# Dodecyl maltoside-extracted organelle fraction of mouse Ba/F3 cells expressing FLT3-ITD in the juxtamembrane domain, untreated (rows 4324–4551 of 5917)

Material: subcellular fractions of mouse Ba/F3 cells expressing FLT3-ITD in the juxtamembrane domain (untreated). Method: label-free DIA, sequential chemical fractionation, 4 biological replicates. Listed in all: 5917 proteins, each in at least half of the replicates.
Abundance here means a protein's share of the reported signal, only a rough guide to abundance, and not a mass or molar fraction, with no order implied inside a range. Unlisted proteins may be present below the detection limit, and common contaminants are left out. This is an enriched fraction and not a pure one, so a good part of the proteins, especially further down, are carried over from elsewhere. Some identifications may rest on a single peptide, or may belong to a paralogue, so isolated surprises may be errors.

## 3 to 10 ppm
1110059E24Rik; 2310050C09Rik; 2310057M21Rik; 5730455P16Rik; Aasdhppt (L-aminoadipate-semialdehyde dehydrogenase-phosphopantetheinyl transferase) [Q9CQF6]: known location: cytoplasm and cytosol; Abhd5 (1-acylglycerol-3-phosphate O-acyltransferase ABHD5) [Q9DBL9]: known location: cytoplasm and lipid droplet; Abraxas2 (BRISC complex subunit Abraxas 2) [Q3TCJ1]: known location: cytoplasm and nucleus; Actr5 (Actin-related protein 5) [Q80US4]: known location: nucleus; Adi1 (Acireductone dioxygenase) [Q99JT9]: known location: cytoplasm and nucleus; Ahnak; Aim2 (Interferon-inducible protein AIM2) [Q91VJ1]: known location: cytoplasm and inflammasome.
Alg12 (Dol-P-Man:Man(7)GlcNAc(2)-PP-Dol alpha-1,6-mannosyltransferase) [Q8VDB2]: known location: endoplasmic reticulum; Anapc16 (Anaphase-promoting complex subunit 16) [Q9CPV2]: known location: cytoplasm and nucleus; Ap1s2 (AP-1 complex subunit sigma-2) [Q9DB50]: known location: Golgi and cytoplasmic vesicle membrane; Apc2 (Adenomatous polyposis coli protein 2) [Q9Z1K7]: known location: cytoplasm and cytoskeleton; Apopt1; Arrb1 (Beta-arrestin-1) [Q8BWG8]: known location: cytoplasm and nucleus; AW551984 (von Willebrand factor A domain-containing protein 5A); Baz1a (Bromodomain adjacent to zinc finger domain protein 1A) [O88379]: known location: nucleus; Bclaf3 (BCLAF1 and THRAP3 family member 3) [A2AG58]: known location: mitochondrion; Bcorl1 (BCL-6 corepressor-like protein 1) [A2AQH4]: known location: nucleus; Bin3 (Bridging integrator 3) [Q9JI08]: known location: cytoplasm and cytoskeleton.
Birc5 (Baculoviral IAP repeat-containing protein 5) [O70201]: known location: cytoplasm and nucleus; Bmpr2 (Bone morphogenetic protein receptor type-2) [O35607]: known location: cell membrane; Bod1l (Biorientation of chromosomes in cell division protein 1-like 1) [E9Q6J5]: known location: chromosome; Bsdc1 (BSD domain-containing protein 1) [Q80Y55]; Bud23 (18S rRNA (guanine-N(7))-methyltransferase) [Q9CY21]: known location: nucleus and nucleoplasm; C4b (Complement C4-B) [P01029]: known location: secreted and cell surface; Carmil1 (F-actin-uncapping protein LRRC16A) [Q6EDY6]: known location: cytoplasm and cytoskeleton; Carnmt1 (Carnosine N-methyltransferase) [Q80UY1]: known location: cytoplasm and cytosol; Cav2 (Caveolin-2) [Q9WVC3]: known location: nucleus and cytoplasm; Ccdc137 (Coiled-coil domain-containing protein 137) [Q8R0K4]: known location: chromosome; Ccdc25 (Coiled-coil domain-containing protein 25) [Q78PG9]: known location: cell membrane and endomembrane system.
Ccdc88b (Coiled-coil domain-containing protein 88B) [Q4QRL3]: known location: membrane and cytoplasm; Ccna2 (Cyclin-A2) [P51943]: known location: nucleus and cytoplasm; Ccnyl1 (Cyclin-Y-like protein 1) [D3YUJ3]: known location: cell membrane; Cdc16 (Cell division cycle protein 16 homolog) [Q8R349]; Cdk5 (Cyclin-dependent kinase 5) [P49615]: known location: nucleus and cytoplasm; Cdk8 (Cyclin-dependent kinase 8) [Q8R3L8]: known location: nucleus; Cgas (Cyclic GMP-AMP synthase) [Q8C6L5]: known location: nucleus and chromosome; Cgrrf1 (Cell growth regulator with RING finger domain protein 1) [Q8BMJ7]: known location: nucleus and endoplasmic reticulum; Chchd7 (Coiled-coil-helix-coiled-coil-helix domain-containing protein 7) [Q8K2Q5]: known location: mitochondrion; Clstn1 (Calsyntenin-1) [Q9EPL2]: known location: postsynaptic cell membrane and endoplasmic reticulum; Cmip (C-Maf-inducing protein) [Q9D486]: known location: nucleus and cytoplasm.
Cog8 (Conserved oligomeric Golgi complex subunit 8) [Q9JJA2]: known location: Golgi; Commd1 (COMM domain-containing protein 1) [Q8K4M5]: known location: nucleus and cytoplasm; Commd6 (COMM domain-containing protein 6) [Q3V4B5]: known location: nucleus and cytoplasm; Cox7a1 (Cytochrome c oxidase subunit 7A1, mitochondrial) [P56392]: known location: mitochondrion; Crat (Carnitine O-acetyltransferase) [P47934]: known location: endoplasmic reticulum and peroxisome; Cyfip2 (Cytoplasmic FMR1-interacting protein 2) [Q5SQX6]: known location: cytoplasm and nucleus; Dapp1 (Dual adapter for phosphotyrosine and 3-phosphotyrosine and 3-phosphoinositide) [Q9QXT1]: known location: cytoplasm and membrane; Ddx52 (Probable ATP-dependent RNA helicase DDX52) [Q8K301]: known location: nucleus and nucleolus; Def6 (Differentially expressed in FDCP 6) [Q8C2K1]: known location: cytoplasm and cell membrane; Dhx29 (ATP-dependent RNA helicase DHX29) [Q6PGC1]: known location: cytoplasm; Dnajc14 (DnaJ homolog subfamily C member 14) [Q921R4]: known location: endoplasmic reticulum.
Dnajc21 (DnaJ homolog subfamily C member 21) [E9Q8D0]: known location: cytoplasm and nucleus; Dnajc22 (DnaJ homolog subfamily C member 22) [Q8CHS2]: known location: membrane; Dok3 (Docking protein 3) [Q9QZK7]: known location: cytoplasm and cell membrane; Dolpp1 (Dolichyldiphosphatase 1) [Q9JMF7]: known location: endoplasmic reticulum; Drg2 (Developmentally-regulated GTP-binding protein 2) [Q9QXB9]: known location: nucleus and cytoplasm; Dsn1 (Kinetochore-associated protein DSN1 homolog) [Q9CYC5]: known location: nucleus and chromosome; Dus3l (tRNA-dihydrouridine(47) synthase [NAD(P)(+)]-like) [Q91XI1]; Dync1li2 (Cytoplasmic dynein 1 light intermediate chain 2) [Q6PDL0]: known location: cytoplasm and cytoskeleton; Eef1e1 (Eukaryotic translation elongation factor 1 epsilon-1) [Q9D1M4]: known location: cytoplasm and nucleus; Eefsec (Selenocysteine-specific elongation factor) [Q9JHW4]: known location: cytoplasm and nucleus; Eif4enif1 (Eukaryotic translation initiation factor 4E transporter) [Q9EST3]: known location: cytoplasm and nucleus.
Ell (RNA polymerase II elongation factor ELL) [O08856]: known location: nucleus and cajal body; Elp1 (Elongator complex protein 1) [Q7TT37]: known location: cytoplasm and nucleus; Elp3 (Elongator complex protein 3) [Q9CZX0]: known location: cytoplasm and nucleus; Enkd1 (Enkurin domain-containing protein 1) [Q7TSV9]: known location: cytoplasm and cytoskeleton; Exoc7 (Exocyst complex component 7) [O35250]: known location: cytoplasm and cytosol; F11r (Junctional adhesion molecule A) [O88792]: known location: cell junction and tight junction; Fam133b (Protein FAM133B) [Q9CVI2]; Fam20a (Pseudokinase FAM20A) [Q8CID3]: known location: secreted and Golgi; Fam50a (Protein FAM50A) [Q9WV03]: known location: nucleus; Fli1 (Friend leukemia integration 1 transcription factor) [P26323]: known location: nucleus; Foxn2.
Fundc1 (FUN14 domain-containing protein 1) [Q9DB70]: known location: mitochondrion; Gata2 (Endothelial transcription factor GATA-2) [O09100]: known location: nucleus; Gltp (Glycolipid transfer protein) [Q9JL62]: known location: cytoplasm; Gmppa (Mannose-1-phosphate guanylyltransferase regulatory subunit alpha) [Q922H4]: known location: cytoplasm; Gnpnat1 (Glucosamine 6-phosphate N-acetyltransferase) [Q9JK38]: known location: Golgi and endosome membrane; Gse1 (Genetic suppressor element 1) [Q3U3C9]; Gtf2e1 (General transcription factor IIE subunit 1) [Q9D0D5]: known location: nucleus; Gtf3c1 (General transcription factor 3C polypeptide 1) [Q8K284]: known location: nucleus; Gtse1 (G2 and S phase-expressed protein 1) [Q8R080]: known location: cytoplasm and cytoskeleton; Helb (DNA helicase B) [Q6NVF4]: known location: nucleus and cytoplasm; Helq (Helicase POLQ-like) [Q2VPA6]: known location: nucleus and chromosome.
Hmmr (Hyaluronan mediated motility receptor) [Q00547]: known location: cell surface and cytoplasm; Hsd17b8 ((3R)-3-hydroxyacyl-CoA dehydrogenase) [P50171]: known location: mitochondrion; Il17ra (Interleukin-17 receptor A) [Q60943]: known location: cell membrane; Inpp5b (Type II inositol 1,4,5-trisphosphate 5-phosphatase) [Q8K337]: known location: cytoplasm and cytosol; Ints8 (Integrator complex subunit 8) [Q80V86]: known location: nucleus and chromosome; Jak2 (Tyrosine-protein kinase JAK2) [Q62120]: known location: endomembrane system and cytoplasm; Jmy (Junction-mediating and -regulatory protein) [Q9QXM1]: known location: nucleus and cytoplasmic vesicle; Jpt2 (Jupiter microtubule associated homolog 2) [Q6PGH2]: known location: cytoplasm and nucleus; Kat7 (Histone acetyltransferase KAT7) [Q5SVQ0]: known location: nucleus and chromosome; Kifc3 (Kinesin-like protein KIFC3) [O35231]: known location: cytoplasm and cytoskeleton; Klhdc4 (Kelch domain-containing protein 4) [Q921I2].
Klrb1f (Killer cell lectin-like receptor subfamily B member 1F) [Q8VD98]: known location: membrane; Kpna4 (Importin subunit alpha-3) [O35343]: known location: cytoplasm and nucleus; Kri1 (Protein KRI1 homolog) [Q8VDQ9]; Lchn; Leprotl1 (Leptin receptor overlapping transcript-like 1) [Q9CQ74]: known location: membrane; Lfng (Beta-1,3-N-acetylglucosaminyltransferase lunatic fringe) [O09010]: known location: Golgi; Lims1 (LIM and senescent cell antigen-like-containing domain protein 1) [Q99JW4]: known location: cell junction and focal adhesion; Lipt1 (Lipoyl amidotransferase LIPT1, mitochondrial) [Q8VCM4]: known location: mitochondrion; Lrrfip1 (Leucine-rich repeat flightless-interacting protein 1) [Q3UZ39]: known location: nucleus and cytoplasm; Lsm1 (U6 snRNA-associated Sm-like protein LSm1) [Q8VC85]: known location: cytoplasm and p-body; Ltbp4 (Latent-transforming growth factor beta-binding protein 4) [Q8K4G1]: known location: secreted and extracellular space.
Mapk12 (Mitogen-activated protein kinase 12) [O08911]: known location: cytoplasm and nucleus; Mcrip1 (Mapk-regulated corepressor-interacting protein 1) [Q3UGS4]: known location: nucleus and cytoplasm; Mcrip2 (MAPK regulated corepressor interacting protein 2) [Q9CQB2]: known location: cytoplasm and stress granule; Med10 (Mediator of RNA polymerase II transcription subunit 10) [Q9CXU0]: known location: nucleus; Med15 (Mediator of RNA polymerase II transcription subunit 15) [Q924H2]: known location: cytoplasm and nucleus; Med24 (Mediator of RNA polymerase II transcription subunit 24) [Q99K74]: known location: nucleus; Metap1 (Methionine aminopeptidase 1) [Q8BP48]: known location: cytoplasm; Mettl16 (RNA N(6)-adenosine-methyltransferase METTL16) [Q9CQG2]: known location: nucleus and cytoplasm; Mgat4b (Alpha-1,3-mannosyl-glycoprotein 4-beta-N-acetylglucosaminyltransferase B) [Q812F8]: known location: Golgi; Mib1 (E3 ubiquitin-protein ligase MIB1) [Q80SY4]: known location: cytoplasm and cytoskeleton; Mon1b (Vacuolar fusion protein MON1 homolog B) [Q8BMQ8].
Ndst2 (Bifunctional heparan sulfate N-deacetylase/N-sulfotransferase 2) [P52850]: known location: Golgi; Nmnat1 (Nicotinamide/nicotinic acid mononucleotide adenylyltransferase 1) [Q9EPA7]: known location: nucleus and cytoplasm; Nol10 (Nucleolar protein 10) [Q5RJG1]: known location: nucleus and nucleolus; Nol12 (Nucleolar protein 12) [Q8BG17]: known location: nucleus and nucleolus; Nol9 (Polynucleotide 5'-hydroxyl-kinase NOL9) [Q3TZX8]: known location: nucleus and nucleolus; Nosip (Nitric oxide synthase-interacting protein) [Q9D6T0]: known location: cytoplasm and nucleus; Nr2c1 (Nuclear receptor subfamily 2 group C member 1) [Q505F1]: known location: nucleus and pml body; Nsmce1 (Non-structural maintenance of chromosomes element 1 homolog) [Q9D720]: known location: nucleus and chromosome; Nubp1 (Cytosolic Fe-S cluster assembly factor NUBP1) [Q9R060]: known location: cytoplasm and nucleus; Nudt13 (NAD(P)H pyrophosphatase NUDT13, mitochondrial) [Q8JZU0]: known location: mitochondrion; Nudt16 (U8 snoRNA-decapping enzyme) [Q6P3D0]: known location: nucleus and nucleolus.
Nudt7 (Peroxisomal coenzyme A diphosphatase NUDT7) [Q99P30]: known location: peroxisome; Nxpe3; Oma1 (Metalloendopeptidase OMA1, mitochondrial) [Q9D8H7]: known location: mitochondrion; Ormdl1 (ORM1-like protein 1) [Q921I0]: known location: endoplasmic reticulum; Ostm1 (Osteopetrosis-associated transmembrane protein 1) [Q8BGT0]: known location: lysosome; P3h1 (Prolyl 3-hydroxylase 1) [Q3V1T4]: known location: endoplasmic reticulum and secreted; Pcdhb3; Pcid2 (PCI domain-containing protein 2) [Q8BFV2]: known location: cytoplasm and nucleus; Pcnx3 (Pecanex-like protein 3) [Q8VI59]: known location: membrane; Pdxk (Pyridoxal kinase) [Q8K183]: known location: cytoplasm and cytosol; Pex2 (Peroxisome biogenesis factor 2) [P55098]: known location: peroxisome.
Pimreg (Protein PIMREG) [Q8BFY7]: known location: nucleus and nucleolus; Pklr (Pyruvate kinase PKLR) [P53657]; Pkn1 (Serine/threonine-protein kinase N1) [P70268]: known location: cytoplasm and nucleus; Plcb2 (1-phosphatidylinositol 4,5-bisphosphate phosphodiesterase beta-2) [A3KGF7]; Pmf1 (Polyamine-modulated factor 1) [Q9CPV5]: known location: nucleus and chromosome; Pold3 (DNA polymerase delta subunit 3) [Q9EQ28]: known location: cytoplasm and nucleus; Pole (DNA polymerase epsilon catalytic subunit A) [Q9WVF7]: known location: nucleus; Polr1b (DNA-directed RNA polymerase I subunit RPA2) [P70700]: known location: nucleus and nucleolus; Pomp (Proteasome maturation protein) [Q9CQT5]: known location: cytoplasm and cytosol; Ppfibp1 (Liprin-beta-1) [Q8C8U0]: known location: cytoplasm and cell cortex; Ppil4 (Peptidyl-prolyl cis-trans isomerase-like 4) [Q9CXG3]: known location: nucleus.
Ppm1g (Protein phosphatase 1G) [Q61074]: known location: nucleus and membrane; Ppp1r18 (Phostensin) [Q8BQ30]: known location: cytoplasm and cytoskeleton; Ppp6r1 (Serine/threonine-protein phosphatase 6 regulatory subunit 1) [Q7TSI3]: known location: cytoplasm; Prtn3 (Myeloblastin) [Q61096]: known location: lysosome and secreted; Pstpip1 (Proline-serine-threonine phosphatase-interacting protein 1) [P97814]: known location: cytoplasm and perinuclear region; Ptgr2 (Prostaglandin reductase 2) [Q8VDQ1]: known location: cytoplasm; Ptpn18 (Tyrosine-protein phosphatase non-receptor type 18) [Q61152]: known location: nucleus and cytoplasm; Ptpn7 (Tyrosine-protein phosphatase non-receptor type 7) [Q8BUM3]: known location: cytoplasm and cytoskeleton; Ptpn9 (Tyrosine-protein phosphatase non-receptor type 9) [O35239]: known location: cytoplasm; Pyurf (Protein preY, mitochondrial) [Q9D1C3]: known location: mitochondrion; Rabgef1 (Rab5 GDP/GTP exchange factor) [Q9JM13]: known location: cytoplasm and early endosome.
Rad51ap1 (RAD51-associated protein 1) [Q8C551]: known location: chromosome and nucleus; Ralgapa1 (Ral GTPase-activating protein subunit alpha-1) [Q6GYP7]: known location: cytoplasm and nucleus; Rbbp5 (Retinoblastoma-binding protein 5) [Q8BX09]: known location: nucleus; Rbbp6 (E3 ubiquitin-protein ligase RBBP6) [P97868]: known location: nucleus and nucleolus; Rbm19 (Probable RNA-binding protein 19) [Q8R3C6]: known location: nucleus and nucleolus; Rbm4b (RNA-binding protein 4B) [Q8VE92]: known location: nucleus and nucleolus; Retreg2 (Reticulophagy regulator 2) [Q6NS82]: known location: endoplasmic reticulum; Ring1 (E3 ubiquitin-protein ligase RING1) [O35730]: known location: nucleus; Rnf167 (E3 ubiquitin-protein ligase RNF167) [Q91XF4]: known location: lysosome and endosome membrane; Rnf20 (E3 ubiquitin-protein ligase BRE1A) [Q5DTM8]: known location: nucleus; Rnf26 (E3 ubiquitin-protein ligase RNF26) [Q8BUH7]: known location: endoplasmic reticulum.
Rnft1 (E3 ubiquitin-protein ligase RNFT1) [Q9DCN7]: known location: early endosome membrane; Rock2 (Rho-associated protein kinase 2) [P70336]: known location: cytoplasm and cell membrane; Rpp25l (Ribonuclease P protein subunit p25-like protein) [Q99JH1]: known location: nucleus; Rrp8 (Ribosomal RNA-processing protein 8) [Q9DB85]: known location: nucleus and nucleolus; Rsbn1l; Rtf1 (RNA polymerase-associated protein RTF1 homolog) [A2AQ19]: known location: nucleus and nucleoplasm; Sart3 (Spliceosome associated factor 3, U4/U6 recycling protein) [Q9JLI8]: known location: nucleus and nucleoplasm; Sbf1 (Myotubularin-related protein 5) [Q6ZPE2]: known location: cytoplasm and perinuclear region; Sema3a (Semaphorin-3A) [O08665]: known location: secreted; Setd1a (Histone-lysine N-methyltransferase SETD1A) [E9PYH6]: known location: nucleus and chromosome; Sft2d2 (Vesicle transport protein SFT2B) [Q8VD57]: known location: membrane.
Sirt7 (NAD-dependent protein deacetylase sirtuin-7) [Q8BKJ9]: known location: nucleus and nucleolus; Slc35e2a (Solute carrier family 35 member E2A) [Q8C811]: known location: membrane; Slc41a1 (Solute carrier family 41 member 1) [Q8BJA2]: known location: cell membrane and basolateral cell membrane; Slc41a3 (Solute carrier family 41 member 3) [Q921R8]: known location: mitochondrion; Smarcd2 (SWI/SNF-related matrix-associated actin-dependent regulator of chromatin subfamily D member 2) [Q99JR8]: known location: nucleus; Spag9 (C-Jun-amino-terminal kinase-interacting protein 4) [Q58A65]: known location: cytoplasm and perinuclear region; Spen (Msx2-interacting protein) [Q62504]: known location: nucleus; Srfbp1 (Serum response factor-binding protein 1) [Q9CZ91]: known location: cytoplasm and perinuclear region; Stk38 (Serine/threonine-protein kinase 38) [Q91VJ4]: known location: nucleus and cytoplasm; Sugp1 (SURP and G-patch domain-containing protein 1) [Q8CH02]: known location: nucleus; Suz12 (Polycomb protein Suz12) [Q80U70]: known location: nucleus and chromosome.
Taz; Tbc1d17 (TBC1 domain family member 17) [Q8BYH7]: known location: cytoplasmic vesicle and autophagosome; Tbk1 (Serine/threonine-protein kinase TBK1) [Q9WUN2]: known location: cytoplasm; Tfeb (Transcription factor EB) [Q9R210]: known location: nucleus and cytoplasm; Tgfbr2 (TGF-beta receptor type-2) [Q62312]: known location: cell membrane and membrane raft; Thada (tRNA (32-2'-O)-methyltransferase regulator THADA) [A8C756]; Thyn1 (Thymocyte nuclear protein 1) [Q91YJ3]: known location: nucleus; Tmem131l (Transmembrane protein 131-like) [Q3U3D7]: known location: cell membrane and endoplasmic reticulum; Tmem40 (Transmembrane protein 40) [Q4FJU9]: known location: membrane; Tmem50a (Transmembrane protein 50A) [Q9CXL1]: known location: membrane; Tnfrsf1a (Tumor necrosis factor receptor superfamily member 1A) [P25118]: known location: cell membrane and Golgi.
Tnfsf9 (Tumor necrosis factor ligand superfamily member 9) [P41274]: known location: membrane; Tram2 (Translocating chain-associated membrane protein 2) [Q924Z5]: known location: membrane; Trappc1 (Trafficking protein particle complex subunit 1) [Q5NCF2]: known location: Golgi and endoplasmic reticulum; Trmt6 (tRNA (adenine(58)-N(1))-methyltransferase non-catalytic subunit TRM6) [Q8CE96]: known location: nucleus; Ttc37; Twf1 (Twinfilin-1) [Q91YR1]: known location: cytoplasm and cytoskeleton; Tyk2 (Non-receptor tyrosine-protein kinase TYK2) [Q9R117]; Ugp2 (UTP--glucose-1-phosphate uridylyltransferase) [Q91ZJ5]: known location: cytoplasm; Uvrag (UV radiation resistance-associated protein) [Q8K245]: known location: late endosome and lysosome; Vps28 (Vacuolar protein sorting-associated protein 28 homolog) [Q9D1C8]: known location: cell membrane and late endosome membrane; Wdr41 (WD repeat-containing protein 41) [Q3UDP0]: known location: cytoplasm.
Wdr59 (GATOR2 complex protein WDR59) [Q8C0M0]: known location: lysosome; Xylt2 (Xylosyltransferase 2) [Q9EPL0]: known location: Golgi and secreted; Zcrb1 (Zinc finger CCHC-type and RNA-binding motif-containing protein 1) [Q9CZ96]: known location: nucleus and nucleoplasm; Zdhhc18 (Palmitoyltransferase ZDHHC18) [Q5Y5T2]: known location: Golgi; Zdhhc4 (Palmitoyltransferase ZDHHC4) [Q9D6H5]: known location: endoplasmic reticulum and Golgi; Zfp512b (Zinc finger protein 512B); Zfyve1 (Zinc finger FYVE domain-containing protein 1) [Q810J8]: known location: Golgi and endoplasmic reticulum; Zzef1 (Zinc finger ZZ-type and EF-hand domain-containing protein 1) [Q5SSH7].